**Homo sapiens NADH dehydrogenase [ubiquinone] 1 alpha subcomplex subunit 8 (NDUFA8) [P51970] (entries 1 to 252 of 1009)**

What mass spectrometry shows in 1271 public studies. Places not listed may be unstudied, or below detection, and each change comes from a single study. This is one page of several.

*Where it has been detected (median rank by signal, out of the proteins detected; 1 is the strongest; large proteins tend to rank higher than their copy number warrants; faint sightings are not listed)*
- right ventricle myocardium | rank 68 of 2600 (1 study)
- interventricular septum | rank 110 of 5400 (1 study)
- type 2 skeletal muscle fibers | rank 120 of 1900 (1 study)
- left ventricle | rank 200 of 5000 (5 studies, 160 to 280)
- type 1 skeletal muscle fibers | rank 140 of 1900 (1 study)
- right atrial appendage | rank 210 of 3900 (1 study)
- left ventricle myocardium | rank 190 of 2700 (3 studies, 71 to 210)
- heart left ventricle | rank 220 of 3100 (5 studies, 160 to 470)
- QH cells | rank 250 of 3500 (1 study)
- left atrium | rank 310 of 5300 (1 study)
- 143B cells | rank 290 of 4500 (1 study)
- cardiac organoids | rank 360 of 5200 (2 studies, 300 to 420)
- KYSE-270 cells | rank 500 of 8300 (1 study)
- right atrium | rank 420 of 5200 (2 studies, 310 to 540)
- OV231 cells | rank 500 of 7200 (1 study)
- prostate cancer organoids | rank 510 of 7100 (1 study)
- skeletal muscle fibers | rank 290 of 2200 (7 studies, 180 to 460)
- neurons | rank 470 of 5800 (1 study)
- jejunal enterocytes | rank 510 of 6200 (1 study)
- soleus muscle | rank 440 of 4700 (2 studies, 300 to 580)
- occipital artery | rank 430 of 4200 (1 study)
- heart | rank 360 of 2800 (5 studies, 220 to 710)
- NCI-H929 cells | rank 640 of 8500 (1 study)
- KCNR cells | rank 660 of 8700 (1 study)
- temporal artery | rank 460 of 4200 (1 study)
- amygdala | rank 300 of 1700 (1 study)
- cerebral cortex | rank 570 of 5500 (5 studies, 470 to 640)
- Merkel cell carcinoma xenograft tumor (Homo sapiens with Mus musculus) | rank 800 of 11000 (1 study)
- double-positive cells | rank 590 of 5800 (1 study)
- sensorimotor cortex | rank 450 of 3200 (1 study)
- NBL-S cells | rank 490 of 3900 (1 study)
- skeletal muscle | rank 370 of 2100 (16 studies, middle half 250 to 570)
- muscle-tendon tissue | rank 440 of 3000 (1 study)
- JJN-3 cells | rank 760 of 8400 (1 study)
- cultured adipocytes | rank 640 of 6000 (1 study)
- MEG-01 cells | rank 710 of 7300 (2 studies, 460 to 960)
- HEK293T cells (Homo sapiens with Severe acute respiratory syndrome coronavirus 2) | rank 630 of 5200 (1 study)
- MAST109 cells | rank 820 of 8700 (1 study)
- iPSC-derived cardiomyocytes | rank 680 of 6000 (7 studies, 240 to 2400)
- VL-17A cells | rank 710 of 6100 (1 study)
- left atrial appendage | rank 420 of 2200 (1 study)
- prostate tumor orthograft (Homo sapiens with Mus musculus) | rank 500 of 3000 (1 study)
- pericytes (Homo sapiens with Severe acute respiratory syndrome coronavirus 2) | rank 740 of 6500 (1 study)
- hematopoietic stem cells | rank 540 of 3500 (1 study)
- BT40 cells | rank 630 of 4600 (1 study)
- AMO-1 cells | rank 580 of 3900 (2 studies, 500 to 660)
- Purkinje cells | rank 540 of 3400 (1 study)
- Mast97 cells | rank 870 of 8700 (1 study)
- HMy2.C1R cells | rank 820 of 7700 (1 study)
- parietal cortex | rank 570 of 3700 (1 study)
- mobilized peripheral blood CD34+ cells | rank 860 of 8300 (1 study)
- KM12 cells | rank 770 of 6700 (1 study)
- SK-N-BE(2)-C cells | rank 650 of 4700 (1 study)
- high-grade glioma | rank 650 of 4600 (1 study)
- peripheral blood leukocytes | rank 610 of 4100 (1 study)
- temporal lobe | rank 590 of 3800 (1 study)
- adrenal medulla | rank 480 of 2400 (1 study)
- primary hepatocytes | rank 690 of 4900 (3 studies, 610 to 710)
- LNCaP cells | rank 760 of 6000 (7 studies, 370 to 1900)
- myocardium | rank 520 of 2800 (1 study)
- imBMEP-A cells | rank 590 of 3500 (1 study)
- dentate gyrus | rank 700 of 4900 (1 study)
- pericytes (Homo sapiens with Human immunodeficiency virus 1 with Severe acute respiratory syndrome coronavirus 2) | rank 810 of 6500 (1 study)
- frontal cortex | rank 610 of 3700 (5 studies, 470 to 2000)
- MOLM-13 cells | rank 770 of 5800 (3 studies, 360 to 1300)
- leukemic stem/progenitor cells | rank 900 of 7800 (1 study)
- microglia | rank 870 of 7200 (1 study)
- TT cells | rank 920 of 8100 (1 study)
- CD4+ T cells | rank 900 of 7700 (3 studies, 780 to 1300)
- hippocampus | rank 670 of 4100 (4 studies, 550 to 1300)
- amniotic fluid cells | rank 560 of 2700 (1 study)
- low-grade serous ovarian carcinoma cell lines | rank 790 of 5500 (1 study)
- A549-ACE2 cells (Homo sapiens with Severe acute respiratory syndrome-related coronavirus) | rank 810 of 5700 (1 study)
- middle temporal gyrus | rank 610 of 3200 (1 study)
- T-REx-293 cells | rank 910 of 7100 (2 studies, 740 to 1100)
- telencephalic organoids | rank 840 of 5900 (1 study)
- alveolar type 2 epithelial cells | rank 560 of 2600 (1 study)
- epidermis of skin equivalent | rank 660 of 3700 (1 study)
- HT-1080 cells | rank 1000 of 8200 (3 studies, 830 to 2000)
- lung endothelial cells | rank 1000 of 8500 (1 study)
- SK-MEL-239 cells | rank 760 of 4700 (1 study)
- kidney cortex | rank 760 of 4600 (2 studies, 410 to 1100)
- OVCAR-3 cells | rank 950 of 7300 (3 studies, 550 to 1600)
- neural progenitor cells | rank 960 of 7300 (3 studies, 730 to 3500)
- H4 cells | rank 810 of 5100 (1 study)
- meningioma | rank 530 of 2100 (1 study)
- EBC-1 cells | rank 800 of 5000 (2 studies, 690 to 920)
- H1299 cells | rank 980 of 7300 (3 studies, 790 to 1500)
- bile duct | rank 780 of 4600 (1 study)
- teratoma | rank 670 of 3400 (1 study)
- kidney endothelial cells | rank 1100 of 8500 (1 study)
- KMS-34 cells | rank 800 of 4700 (1 study)
- aortic endothelial cells | rank 1100 of 8600 (1 study)
- myotubes | rank 590 of 2500 (1 study)
- OMM2.3 cells | rank 670 of 3300 (1 study)
- kidney | rank 650 of 3100 (8 studies, middle half 490 to 1100)
- Huh7 xenograft tumor (Homo sapiens with Mus musculus) | rank 790 of 4400 (1 study)
- SW1990 cells | rank 1000 of 7000 (1 study)
- BT12 cells | rank 580 of 2400 (1 study)
- cerebellum | rank 740 of 3700 (5 studies, 450 to 1600)
- T-ALL cells | rank 840 of 4800 (2 studies, 420 to 1300)
- HCC1937 cells | rank 770 of 4100 (1 study)
- BeWo b30 cells | rank 770 of 4000 (1 study)
- NUGC-4 cells | rank 590 of 2300 (1 study)
- cardiac endothelial cells | rank 1100 of 8400 (1 study)
- BE(2)-C cells | rank 910 of 5400 (2 studies, 540 to 1300)
- liver endothelial cells | rank 1100 of 8400 (1 study)
- cholangiocytes | rank 1100 of 7500 (1 study)
- HK-2 cells | rank 850 of 4600 (2 studies, 790 to 900)
- brain endothelial cells | rank 1200 of 8500 (1 study)
- Kasumi-1 cells | rank 920 of 5200 (2 studies, 420 to 1400)
- astrocytes (Homo sapiens with Human immunodeficiency virus 1 with Severe acute respiratory syndrome coronavirus 2) | rank 950 of 5600 (1 study)
- endothelial colony forming cells | rank 1200 of 8300 (1 study)
- anterior lens capsule | rank 950 of 5500 (1 study)
- acute myeloid leukemia cells | rank 840 of 4300 (1 study)
- iPSC-derived microglia | rank 1000 of 6500 (3 studies, 470 to 2000)
- cardiac microtissue | rank 750 of 3300 (1 study)
- valve interstitial cells | rank 1100 of 7600 (1 study)
- dorsolateral prefrontal cortex | rank 700 of 2800 (1 study)
- MV4-11 cells | rank 1100 of 6300 (6 studies, 670 to 1300)
- patient-derived glioblastoma cells | rank 850 of 4100 (1 study)
- CD4+CCR6+ T cells | rank 950 of 5000 (1 study)
- occipital cortex | rank 840 of 3800 (1 study)
- CuFi-5 cells | rank 820 of 3700 (1 study)
- Flp-In 293 cells | rank 1200 of 7700 (1 study)
- intestinal organoid monolayers (Homo sapiens with microbial community) | rank 1100 of 6300 (1 study)
- KM12C cells | rank 1100 of 6800 (1 study)
- SU.86.86 cells | rank 1200 of 7900 (1 study)
- colon | rank 900 of 4400 (6 studies, 800 to 2900)
- HEK293 Flp-In cells | rank 1300 of 8400 (1 study)
- HSC-6 cells | rank 780 of 3200 (1 study)
- exocrine pancreas | rank 1000 of 5800 (2 studies, 710 to 1400)
- PEO1 cells | rank 1100 of 6300 (1 study)
- pancreatic ductal adenocarcinoma xenograft (Homo sapiens with Mus musculus) | rank 730 of 2800 (1 study)
- VCaP cells | rank 1100 of 6300 (2 studies, 600 to 1600)
- QBI-293 cells | rank 1200 of 7000 (1 study)
- RPMI-8226 cells | rank 980 of 4900 (3 studies, 600 to 1000)
- white matter | rank 780 of 3100 (4 studies, 630 to 1200)
- tonsil | rank 990 of 5000 (1 study)
- HEK293 cells | rank 1100 of 6000 (46 studies, middle half 850 to 1500)
- chorionic villus | rank 370 of 680 (1 study)
- temporal cortex | rank 980 of 4800 (2 studies, 600 to 1400)
- retina | rank 910 of 4100 (2 studies, 880 to 940)
- peripheral blood AML blasts | rank 1100 of 5500 (1 study)
- astrocytes (Homo sapiens with Severe acute respiratory syndrome coronavirus 2) | rank 1100 of 5600 (1 study)
- HEK293T cells | rank 1000 of 5100 (42 studies, middle half 740 to 1300)
- OCI-AML3 cells | rank 940 of 4300 (3 studies, 500 to 1200)
- colon mucosa | rank 880 of 3700 (4 studies, 700 to 1100)
- HaCaT cells | rank 900 of 3900 (7 studies, 160 to 3500)
- RH36 cells | rank 940 of 4300 (1 study)
- iPSC-derived retinal pigment epithelium | rank 1200 of 7600 (1 study)
- limbal epithelial stem cells | rank 930 of 4100 (1 study)
- MM.1S cells | rank 1100 of 5600 (8 studies, middle half 900 to 1500)
- pancreatic tumor epithelium | rank 830 of 3200 (1 study)
- SaOS-2 cells | rank 1100 of 5400 (2 studies, 490 to 1700)
- sperm | rank 940 of 4000 (7 studies, 580 to 2700)
- prostate cancer cells | rank 1400 of 8400 (2 studies, 1200 to 1500)
- blood outgrowth endothelial cells | rank 1400 of 8300 (1 study)
- U-87 MG cells | rank 1300 of 7400 (3 studies, 550 to 1400)
- H1944 cells | rank 770 of 2700 (1 study)
- iPSC-derived neurons | rank 1200 of 6600 (5 studies, 760 to 2200)
- differentiated neural progenitor cells | rank 1200 of 5900 (1 study)
- SW480 cells | rank 1200 of 6500 (9 studies, middle half 1100 to 1900)
- OV81.2 cells | rank 1300 of 7200 (1 study)
- AML cells | rank 1200 of 5800 (4 studies, 830 to 3500)
- cerebellar cortex | rank 580 of 1500 (1 study)
- HepaRG cells | rank 710 of 2200 (3 studies, 670 to 1200)
- PNT1A cells | rank 1100 of 5300 (1 study)
- A549 cells | rank 1200 of 6200 (28 studies, middle half 920 to 2500)
- HUVEC-CS cells | rank 1200 of 5900 (1 study)
- SW620 cells | rank 1100 of 5000 (6 studies, 640 to 1300)
- 22Rv1 cells | rank 1100 of 5100 (8 studies, middle half 980 to 1200)
- DAOY cells | rank 1200 of 5900 (2 studies, 1100 to 1300)
- HL-60 cells | rank 1100 of 5400 (5 studies, 400 to 3400)
- Ramos cells | rank 1100 of 5500 (4 studies, 660 to 2200)
- head and neck squamous cell carcinoma tumor | rank 1500 of 9200 (1 study)
- iPSC-derived midbrain dopaminergic neurons | rank 1300 of 6800 (2 studies, 830 to 1700)
- H1975 cells | rank 850 of 3000 (1 study)
- esophagus | rank 900 of 3400 (5 studies, 590 to 1200)
- paraganglioma | rank 910 of 3500 (1 study)
- pancreatic cancer cells | rank 1100 of 5100 (2 studies, 840 to 1400)
- SK-BR-3 cells | rank 1000 of 4500 (2 studies, 810 to 1300)
- monocyte-derived macrophages | rank 1100 of 5000 (8 studies, middle half 930 to 1600)
- skin organoid epidermis | rank 1300 of 7100 (1 study)
- Huh7 cells | rank 1300 of 7200 (11 studies, middle half 880 to 2100)
- gastric cancer cell lines | rank 1400 of 7500 (1 study)
- H441 cells | rank 1400 of 7700 (2 studies, 1200 to 1500)
- SF188 cells | rank 830 of 2800 (1 study)
- motor cortex | rank 870 of 3000 (1 study)
- H460 cells | rank 1100 of 4800 (2 studies, 570 to 1600)
- pluripotent stem cells | rank 1200 of 5600 (1 study)
- EOL-1 cells | rank 1200 of 5900 (1 study)
- colon cancer cells | rank 1200 of 6100 (1 study)
- RD cells | rank 1400 of 7700 (2 studies, 1100 to 1700)
- HBEC3-KT cells | rank 1100 of 4600 (1 study)
- hESC-derived organoids | rank 1400 of 7200 (1 study)
- NCI-H292 cells | rank 1200 of 6000 (1 study)
- hippocampal graft (Homo sapiens with Mus musculus) | rank 1400 of 7600 (1 study)
- MUTZ-3 cells | rank 1000 of 4200 (1 study)
- brain | rank 1100 of 4900 (4 studies, 290 to 1600)
- peripheral blood mononuclear cells | rank 1300 of 6300 (3 studies, 580 to 3300)
- colon organoids | rank 1200 of 5400 (2 studies, 1100 to 1200)
- pancreas | rank 1100 of 4500 (5 studies, 440 to 2700)
- coronary artery endothelial cells | rank 1100 of 4700 (3 studies, 1100 to 2500)
- PLB-985 cells | rank 1300 of 5900 (1 study)
- OCI-AML2 cells | rank 1200 of 5200 (2 studies, 950 to 1400)
- MelJuSo cells | rank 1200 of 5000 (2 studies, 1000 to 1300)
- HepG2 cells | rank 1300 of 6200 (19 studies, middle half 1100 to 1500)
- ReN-derived astrocytes | rank 790 of 2300 (1 study)
- LUHMES cells | rank 1100 of 4700 (2 studies, 940 to 1300)
- pericytes | rank 1300 of 6500 (1 study)
- KM12SM cells | rank 1300 of 6700 (1 study)
- THP-1 cells | rank 1200 of 5100 (15 studies, middle half 730 to 1700)
- KG-1 cells | rank 1300 of 6000 (1 study)
- COR-L24 cells | rank 1500 of 8500 (1 study)
- pheochromocytoma cells | rank 1000 of 3600 (1 study)
- RKO cells | rank 1300 of 5900 (7 studies, 560 to 2400)
- OVCAR-8 cells | rank 1300 of 6000 (3 studies, 1100 to 2300)
- DLD-1 cells | rank 1100 of 4200 (8 studies, middle half 1000 to 1300)
- enteroids | rank 1300 of 6300 (1 study)
- perirhinal cortex | rank 1200 of 4900 (1 study)
- jejunal mucosa | rank 1400 of 6400 (1 study)
- NCI-H660 cells | rank 1600 of 9500 (1 study)
- HAP1 cells | rank 1400 of 7000 (12 studies, middle half 1100 to 1600)
- C-28/I2 cells | rank 1000 of 3800 (1 study)
- GAMG cells | rank 1400 of 7000 (2 studies, 800 to 2000)
- colorectal cancer organoids | rank 1300 of 6200 (3 studies, 1000 to 3600)
- CA1 region of hippocampus | rank 1200 of 5300 (1 study)
- MKN45 cells | rank 840 of 2400 (1 study)
- germinal vesicle oocytes | rank 1300 of 6000 (1 study)
- SUM159PT cells | rank 1300 of 5400 (4 studies, 430 to 3900)
- pancreatic tumor | rank 1200 of 5100 (4 studies, 910 to 2400)
- OE33 cells | rank 1200 of 4600 (2 studies, 520 to 1800)
- CD34+ bone marrow cells | rank 1100 of 4100 (1 study)
- HEL cells | rank 1300 of 5500 (1 study)
- HUVEC | rank 1400 of 6500 (5 studies, 1000 to 1400)
- OCI-AML5 cells | rank 1300 of 5900 (1 study)
- embryonic stem cells | rank 1400 of 7100 (6 studies, 930 to 3500)
- A549 cells (Homo sapiens with Severe acute respiratory syndrome coronavirus 2) | rank 1100 of 4100 (4 studies, 790 to 2400)
- hepatocytes | rank 1000 of 3500 (7 studies, 830 to 1400)
- keratinocytes | rank 1100 of 4200 (5 studies, 580 to 1900)
- ileum | rank 1000 of 3500 (1 study)
- B-ALL cells | rank 740 of 1800 (1 study)
- premotor cortex | rank 1100 of 3700 (1 study)
- HK-2 cells (Homo sapiens with Severe acute respiratory syndrome coronavirus 2) | rank 1200 of 4300 (1 study)
- liver metastasis | rank 1500 of 7000 (1 study)
- U251 cells | rank 1300 of 5400 (3 studies, 1200 to 2700)
- RC-K8 cells | rank 1600 of 7800 (1 study)
- SK-N-BE(2) cells | rank 1400 of 6600 (2 studies, 1300 to 1600)
- KG-1a cells | rank 1400 of 6000 (1 study)
- T47D cells | rank 1100 of 3700 (6 studies, 860 to 1900)
- Jurkat cells | rank 1400 of 6200 (15 studies, middle half 1200 to 2000)